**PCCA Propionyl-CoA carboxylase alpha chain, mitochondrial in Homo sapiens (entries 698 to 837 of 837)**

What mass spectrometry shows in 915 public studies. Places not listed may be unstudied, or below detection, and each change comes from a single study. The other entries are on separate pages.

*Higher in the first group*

20 nm ammonium gold nanoparticles (15 µg/mL, 24 h) vs untreated — undifferentiated human THP-1 monocytic cells — 1.7x (n=3)
MVA infection (12 h) vs mock-infected (12 h) — PMA-differentiated human THP-1 macrophages — 1.5x (n=2)
MVA infection with cytosine arabinoside (12 h) vs mock-infected (12 h) — PMA-differentiated human THP-1 macrophages — 1.5x (n=2)
PMA-differentiated M0 macrophages vs undifferentiated THP-1 monocytes — PMA-differentiated human THP-1 macrophages vs human THP-1 cells — 3.5x (n=3)
cMyc transformation vs hTERT/SV40 immortalized cells — human TIG-3 diploid fibroblast lines — 9.2x (n=4)
CPSF6 knockdown vs non-silencing control, both at 39 °C — human U-2 OS osteosarcoma cells — 1.6x (n=4)
reconditioning with whole blood vs decellularized — tissue-engineered human veins — 1.4x (n=15)

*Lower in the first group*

22Rv1 prostate cancer cells vs benign RWPE-1 cells, both in MEM — human 22Rv1 prostate cancer cells vs human RWPE-1 benign prostate epithelial cells — 1.7x (n=3)
term vs second trimester gestation — extracellular vesicles isolated from human amniotic fluid — 2.3x (n=6)
ulcerative colitis affected area vs control — ascending colon biopsies from pediatric patients — 3.9x (n=30)
Crohn's disease affected area vs non-affected area — ascending colon biopsies from pediatric patients — 2.4x (n=32)
EBV infection (2 days) vs uninfected — primary B cells isolated from human peripheral blood and cultured — 1.8x (n=3)
EBV infection (4 days) vs uninfected — primary B cells isolated from human peripheral blood and cultured — 2.5x (n=3)
EBV infection (7 days) vs uninfected — primary B cells isolated from human peripheral blood and cultured — 2.1x (n=3)
EBV infection (14 days) vs uninfected — primary B cells isolated from human peripheral blood and cultured — 1.5x (n=3)
triple-negative breast tumor vs matched adjacent non-tumor tissue — surgically resected breast tissue from patients with triple-negative breast cancer — 2.1x (n=9)
BT-549 triple-negative breast cancer cells vs non-tumorigenic MCF-10A cells — human BT-549 breast cancer cells vs human MCF-10A breast epithelial cells — 4.7x (n=9)
hESC-macrophage engraftment vs no macrophages, day 14 — engineered cardiac microtissues from human embryonic stem cell-derived cardiomyocytes and fibroblasts — 1.5x (n=9)
development group (neonates and infants) vs children and adults — brain microvessels isolated from post-mortem human cortex — 2.1x (n=10)
colon tumour vs non-tumour mucosa — extracellular vesicles isolated from the interstitium of human colon tissue — 2.5x (n=10)
primary colorectal cancer tumour vs normal colon tissue — formalin-fixed paraffin-embedded tissue from colorectal cancer patients — 1.6x (n=16)
colorectal cancer tumor vs adjacent normal tissue — colon tissue from colorectal cancer patients — 1.7x (n=45)
colorectal cancer vs adenoma — colorectal carcinoma tissue vs colorectal adenoma tissue — 2.3x (n=30)
colorectal adenocarcinoma vs matched benign colonic mucosa — colorectal adenocarcinoma tissue of colorectal cancer patients vs colonic mucosa of colorectal cancer patients — 3.2x (n=15)
1% O2 vs 20% O2 for 7 days — primary human coronary artery endothelial cells cultured for 7 days — 1.6x (n=5)
neoplastic parenchyma vs histologically healthy acinar parenchyma — microdissected parenchymal regions of pancreas from pancreatic ductal adenocarcinoma patients — 1.7x (n=9)
BRG1 knockout after 8 months vs early time point — human HCT116 colorectal cancer cells — 1.4x (n=2)
ATP5MG-tFT expression vs no fusion protein — human HEK293 Flp-In T-REx cells — 2.2x (n=4)
ATP5MG-tFT vs ILE-Deg-tFT expression — human HEK293 Flp-In T-REx cells — 2x (n=4)
GTPBP8 knockout vs wild type — mitochondria isolated from human HEK293 cells — 1.5x (n=3)
COX6B1 knockout vs wild type — human HEK293 cells — 1.7x (n=3)
ATP5F1B knockout vs wild type — human HEK293 cells — 1.6x (n=3)
HNF4A DNA-binding domain deletion vs wild type, at day 16 — immature hepatocytes (day 16 of differentiation) derived from human embryonic stem cells — 1.5x (n=4)
NCGC-6782 (1 µM, 24 h) vs DMSO — human HT-1080 cells — 1.7x (n=4)
25 µM mitragynine (24 h) vs DMSO vehicle — human HT-29 colorectal adenocarcinoma cells — quantified only in vehicle control (n=5)
Crohn's disease vs healthy control — intestinal biopsies (ileum or colon) from newly diagnosed, treatment-naive patients and healthy controls — 1.8x (n=67)
passage 0 vs day 17 of differentiation — human induced pluripotent stem cells differentiated into keratinocytes in culture — 1.9x (n=5)
day 4 of differentiation vs day 0 iPSCs — human Ff-I01 iPSCs differentiated into hepatocyte-like cells in 2D culture — 2x (n=2)
day 7 of differentiation vs day 0 iPSCs — human Ff-I01 iPSCs differentiated into hepatocyte-like cells in 2D culture — 1.3x (n=3)
pitavastatin plus GGPP vs pitavastatin alone, in BRAF-inhibitor resistant cells — human K029A melanoma cells — 1.3x (n=3)
chromophobe renal cell carcinoma tumour vs adjacent healthy kidney tissue — adjacent non-tumour kidney tissue from patients with chromophobe renal cell carcinoma — 2.1x (n=10)
diabetic kidney disease vs non-diseased kidney — formalin-fixed paraffin-embedded kidney explant tissue from humans — 1.6x (n=5)
day 34 vs day 22 of differentiation — kidney organoids differentiated from human induced pluripotent stem cells — 1.7x (n=3)
hepatocellular carcinoma tumor vs adjacent non-tumor tissue — liver tissue from patients with hepatocellular carcinoma — 2.7x (n=124)
hepatocellular carcinoma tumor vs matched adjacent non-tumor tissue — liver tissue of hepatocellular carcinoma patients — 3.8x (n=8)
lymphocyte-rich hepatocellular carcinoma vs adjacent normal tissue — formalin-fixed paraffin-embedded liver tissue from patients with hepatocellular carcinoma — 2.2x (n=13)
LNCaP prostate cancer cells vs benign RWPE-1 cells, both in MEM — human LNCaP prostate cancer cells vs human RWPE-1 benign prostate epithelial cells — 1.7x (n=3)
squamous cell carcinoma vs adenocarcinoma — early-stage non-small cell lung cancer tumours — 1.3x (n=32)
large cell carcinoma vs adenocarcinoma — early-stage non-small cell lung cancer tumours — 1.4x (n=22)
TR-57 (150 nM, 48 h) vs DMSO vehicle — human MDA-MB-231 triple-negative breast cancer cells — 2.5x (n=11)
MDA-MB-231 triple-negative breast cancer cells vs non-tumorigenic MCF-10A cells — human MDA-MB-231 breast cancer cells vs human MCF-10A breast epithelial cells — 10x (n=9)
interferon gamma (M1 polarisation) vs M-CSF-only control — surface proteins of human monocyte-derived macrophages differentiated in culture from CD14+ blood monocytes — 2.3x (n=2)
day 120 vs day 40 in hSYN1::dTomato+ neurons — hSYN1::dTomato-positive cells FACS-sorted from telencephalic organoids grown from human H9 dual reporter stem cells — 1.4x (n=3)
acinar cell carcinoma vs normal — formalin-fixed paraffin-embedded pancreas tissue from people — 1.7x (n=9)
pancreatoblastoma vs normal — formalin-fixed paraffin-embedded pancreas tissue from people — 2.8x (n=9)
pancreatic ductal adenocarcinoma vs normal — formalin-fixed paraffin-embedded pancreas tissue from people — 5.3x (n=9)
PC3 prostate cancer cells vs benign RWPE-1 cells, both in MEM — human PC3 prostate cancer cells vs human RWPE-1 benign prostate epithelial cells — 1.7x (n=3)
fragile X syndrome vs control — neurons differentiated from human pluripotent stem cells — 1.5x (n=4)
signet ring carcinoma cells vs non-cancerous epithelial cells — laser-microdissected cells from formalin-fixed prostate tissue of a patient with signet ring cell carcinoma — 1.7x (n=3)
JNJ-64619178 plus indisulam (96 h) vs DMSO — human PSN1 pancreatic cancer cells — 1.6x (n=8)
palbociclib 6 days vs 2 days — human RPE1 cells arrested in G1 with palbociclib — 1.3x (n=3)
palbociclib alone (enlarged) vs palbociclib plus Torin1 for 6 days — human RPE1 cells arrested in G1 with palbociclib — 1.7x (n=3)
enlarged cells vs contact-inhibited cells, both in palbociclib for 6 days — human RPE1 cells arrested in G1 with palbociclib — 1.7x (n=3)
CTCF degradation by IAA (48 h) vs untreated — human SEM B-cell acute lymphoblastic leukemia cells carrying an auxin-inducible degron on CTCF — 1.3x (n=3)
oxaliplatin vs untreated, both with OGT knockdown — human SW620 colorectal cancer cells — quantified only in siOGT (n=3)
32 °C vs 37 °C in CPSF6 knockdown cells — human U-2 OS osteosarcoma cells — 1.5x (n=4)

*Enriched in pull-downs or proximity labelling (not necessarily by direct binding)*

BRD9-TurboID vs mCherry-TurboID control — streptavidin pull-downs of biotinylated proteins from human A549 cells expressing BRD9-TurboID vs streptavidin pull-downs of biotinylated proteins from human A549 cells expressing mCherry-TurboID — 2x (n=3)
wild-type KRAS PhastID pull-down vs no-bait control — PhastID proximity-labeling streptavidin pull-downs from human A549 cells — 47x (n=3)
KRAS G12C PhastID pull-down vs no-bait control — PhastID proximity-labeling streptavidin pull-downs from human A549 cells — 120x (n=3)
KRAS G12D PhastID pull-down vs no-bait control — PhastID proximity-labeling streptavidin pull-downs from human A549 cells — 97x (n=3)
KRAS G12V PhastID pull-down vs no-bait control — PhastID proximity-labeling streptavidin pull-downs from human A549 cells — 44x (n=3)
CD9-TurboID vs cytosolic TurboID, 30 min biotin — streptavidin pull-downs of biotinylated proteins from CD9-knockout human A549 lung epithelial cells — 3.1x (n=3)
CD9-TurboID vs cytosolic TurboID, 60 min biotin — streptavidin pull-downs of biotinylated proteins from CD9-knockout human A549 lung epithelial cells — 2.3x (n=3)
BirA*-TLK2 pull-down vs BirA* alone — streptavidin pull-downs of biotinylated proteins from human AD-293 cells transiently expressing BirA* fusions, grown with biotin — 4.9x (n=9)
streptolysin O pull-down vs GFP pull-down — pooled human plasma affinity-enriched on Strep-Tactin resin with a tagged bait — 2x (n=3, technical repeats)
3xFLAG-AMBRA1 pull-down vs 3xFLAG alone, both with pevonedistat — anti-FLAG pull-downs from human BT-12 atypical teratoid rhabdoid tumor cells — 2.2x (n=5)
3xFLAG-AMBRA1 pull-down vs 3xFLAG alone, both with pevonedistat — anti-FLAG pull-downs from human BT-16 atypical teratoid rhabdoid tumor cells — 2.8x (n=5)
EIF4A2-BirA-FLAG BioID vs EGFP-BirA-FLAG BioID — human cells expressing BirA-FLAG fusion proteins, biotin-labelled proteins — 2.4x (n=2)
unmodified AMANZI A RNA pull-down vs sense control RNA pull-down — RNA pull-downs from nuclear extract of human cultured cells — 2.7x (n=3)
AMANZI G RNA pull-down vs sense control RNA pull-down — RNA pull-downs from nuclear extract of human cultured cells — 3x (n=3)
PHB2-BirA*-Flag pull-down vs BirA*-Flag alone — streptavidin pull-downs from human cultured cells expressing BirA*-Flag fusions — 6.9x (n=3)
PIH1D1 BioID vs EGFP BioID, with FBS — streptavidin pull-downs of BioID-labelled proteins from human Flp-In T-REx 293 cells — 2.2x (n=3)
PIH1D1 BioID vs EGFP BioID, starvation — streptavidin pull-downs of BioID-labelled proteins from human Flp-In T-REx 293 cells — 2.2x (n=3)
RPAP3 BioID vs EGFP BioID, with FBS — streptavidin pull-downs of BioID-labelled proteins from human Flp-In T-REx 293 cells — 2.5x (n=3)
RPAP3 BioID vs EGFP BioID, starvation — streptavidin pull-downs of BioID-labelled proteins from human Flp-In T-REx 293 cells — 2.1x (n=3)
BirA*-CAPAM pull-down vs BirA* alone — streptavidin BioID pull-downs from human HEK293 T-REx Flp-In cells — 2.7x (n=3)
METTL3-BirA* (C-terminal) pull-down vs BirA* alone — streptavidin BioID pull-downs from human HEK293 T-REx Flp-In cells — 3.1x (n=4)
METTL3-BirA* (C-terminal) pull-down vs NLS-BirA* — streptavidin BioID pull-downs from human HEK293 T-REx Flp-In cells — 3.1x (n=4)
Kir2.1 wild-type BioID vs transmembrane control BioID — BirA*-FLAG bait BioID streptavidin pull-downs from human Flp-In T-REx 293 cells — 4.5x (n=3)
EHMT2-BirA*Flag pull-down vs BirA*Flag alone — streptavidin pull-downs from human HEK293 cells — 8.6x (n=3)
APEX2-ULK1 vs APEX2 alone, both with non-targeting siRNA — APEX2 proximity-labelling streptavidin pull-downs from human HEK293 Flp-In T-REx cells — 5x (n=3)
anti-CCT3 IP vs mock IgG IP, cytoplasmic fraction — pull-downs from the cytoplasmic fraction of DSP-crosslinked human HEK293-F cells — quantified only in cytoplasm CCT3 (n=4)
N-terminal BirA-PAX3-FOXO1 proximity labelling vs BirA alone — streptavidin pull-downs of biotinylated proteins from human HEK293T cells — 9.4x (n=4)
BirA-SMN vs BirA alone — streptavidin pull-downs of biotinylated proteins from human HEK293T cells expressing BirA fusions — 2x (n=3)
miniTurbo-CSNK1G2 (30 min biotin) vs miniTurbo-V5 alone (60 min biotin) — streptavidin pull-downs from human HEK293T cells — 2.5x (n=3)
miniTurbo-CSNK1G3 (30 min biotin) vs miniTurbo-V5 alone (60 min biotin) — streptavidin pull-downs from human HEK293T cells — 3.4x (n=3)
TRMT112-BirA* pull-down vs BirA* alone — BioID streptavidin pull-downs from human HEK293T cells — 6.1x (n=5)
TRMT112-BirA* pull-down vs eGFP-BirA* — BioID streptavidin pull-downs from human HEK293T cells — 2.5x (n=5)
PRICKLE3 miniTurboID vs miniTurboID alone — streptavidin pull-downs of biotinylated proteins from human HEK293 T-REx cells expressing miniTurboID-V5 — 4.3x (n=5)
wild-type envelope pull-down vs control pull-down — anti-FLAG pull-downs from human Huh7 cells expressing FLAG-tagged dengue virus envelope protein — 8.5x (n=3)
E273T envelope pull-down vs control pull-down — anti-FLAG pull-downs from human Huh7 cells expressing FLAG-tagged dengue virus envelope protein — 12x (n=3)
anti-GR pull-down vs rabbit IgG pull-down, vehicle-treated cells — chromatin RIME pull-downs from human NALM6 B-cell acute lymphoblastic leukemia cells — quantified only in GR vehicle (n=3)
Env BioID vs negative control — BioID proximity-labelled proteins from human T-REx HEK293 cells — 8.9x (n=4)
NS2A BioID vs negative control — BioID proximity-labelled proteins from human T-REx HEK293 cells — 11x (n=3)
NS2B BioID vs negative control — BioID proximity-labelled proteins from human T-REx HEK293 cells — 6x (n=4)
NS4A BioID vs negative control — BioID proximity-labelled proteins from human T-REx HEK293 cells — 5.3x (n=4)
NS4B BioID vs negative control — BioID proximity-labelled proteins from human T-REx HEK293 cells — 9.2x (n=4)
TurboID-PML wild type vs TurboID alone — streptavidin pull-downs from human U2OS cell lines stably expressing TurboID constructs — 3.8x (n=3)
TurboID-PML 3MAS mutant vs TurboID alone — streptavidin pull-downs from human U2OS cell lines stably expressing TurboID constructs — 4.6x (n=3)
myc-BirA*-TLE1 proximity labelling vs myc-BirA* alone — streptavidin pull-downs from human U2OS cells expressing myc-BirA* constructs — 2.1x (n=2)
G3BP1-APEX vs NES-APEX pull-down, both with DMSO and arsenate stress — streptavidin pull-downs of APEX-biotinylated proteins from tetracycline-induced human U2OS cells under sodium arsenate stress — 2.1x (n=3)
APEX2-ULK1 wild type vs APEX2 alone, both tethered to mitochondria — APEX2 proximity-labelling streptavidin pull-downs from human U2OS Flp-In T-REx cells expressing mitochondria-anchored FRB-FIS1 — 4.9x (n=3)

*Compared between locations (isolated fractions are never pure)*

primary adipocytes vs stromal vascular fraction — Homo sapiens — 1.8x higher (n=7)
density fraction 4 (endo-lysosomal-enriched EVs) vs fraction 1 (plasma membrane-enriched EVs) — extracellular vesicles isolated by density gradient from postmortem brain tissue of individuals with Alzheimer's disease — 1.6x lower (n=8)
density fraction 7 (mitochondria-enriched EVs) vs fraction 4 (endo-lysosomal-enriched EVs) — extracellular vesicles isolated by density gradient from postmortem brain tissue of individuals with Alzheimer's disease — 2.4x higher (n=8)
immune-enriched vs tumor-enriched cellular neighborhood — archival FFPE triple-negative breast cancer tissue, laser-microdissected cellular neighborhoods — 1.9x lower (n=4)
membrane/organelle fraction vs cytosol, resting cells — Homo sapiens CD4+ T cells — 4.2x higher (n=3)
supermeres vs extracellular vesicle pellet, 3D culture — conditioned medium of human DiFi colorectal cancer cells — quantified only in EV pellet 3D (n=3)
embryonic stem cells vs foreskin fibroblasts — Homo sapiens — 4.4x higher (n=3)
fibroblastic foci vs IPF alveoli — laser-capture microdissected formalin-fixed lung tissue from humans — 11x lower (n=12)
fibroblasts vs iPSCs — Homo sapiens — 1.3x lower (n=3)
foreskin fibroblasts vs H9 embryonic stem cells — Homo sapiens — 1.7x lower (n=3)
immortalized HCMEC/D3 cells vs primary HBMVEC — Homo sapiens — 1.7x lower (n=3)
microsomes vs cell lysate — human HEK293T cells expressing cleavable epitope-tagged SEC61b — 1.7x lower (n=3)
hepatic stellate cells vs hepatocytes — Homo sapiens — 51x lower (n=3)
HLE cells vs PH5CH hepatocytes — Homo sapiens — 7.1x lower (n=3)
HUVECs vs iPSCs — Homo sapiens — 2.8x lower (n=3)
hiPS cells vs HEK293 cells, both carrying inducible KRAB-dCas9 — Homo sapiens — 7.6x higher (n=3)
KURAMOCHI vs OVSAHO cells — Homo sapiens — 2.3x lower (n=6)
KURAMOCHI vs NIHOVCAR3 cells — Homo sapiens — 4x higher (n=6)
KURAMOCHI vs CAOV3 cells — Homo sapiens — 2.4x higher (n=6)
CD44-negative GLAST-negative oligodendrocyte-like cells vs CD44-positive GLAST-positive astrocyte-like cells — sorted cells of the IDH1-mutant astrocytoma-derived line LGG275 after growth factor withdrawal — 1.5x lower (n=3)
liver sinusoidal endothelial cells vs hepatocytes — Homo sapiens — 76x lower (n=3)
MoVes vs small EVs — extracellular vesicles from human MDA-MB-231 breast cancer cells — 4.9x higher (n=3)
nucleus vs whole cell input — human neural stem cells — 1.7x lower (n=4)
nucleus vs cytosol — human neural stem cells — 1.8x lower (n=4)
islets vs exocrine tissue, non-pregnant — Homo sapiens — 1.7x lower (n=6)
RKO cells vs iPSCs — Homo sapiens — 4.4x lower (n=3)
type II vs type I fibers, before training — Homo sapiens skeletal muscle — 1.5x lower (n=12)
white matter vs cortex in control brain — laser-microdissected formalin-fixed post-mortem human brain tissue — 2.3x lower (n=3)